Title: Neobavaisoflavone

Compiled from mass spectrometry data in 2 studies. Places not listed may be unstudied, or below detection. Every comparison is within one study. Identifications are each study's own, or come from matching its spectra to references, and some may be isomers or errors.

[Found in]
• plant tissue (Ormosia hosiei) [1 study]
• root (Pueraria montana var. lobata) [1 study]
• plant tissue (Rhynchosia volubilis) [1 study]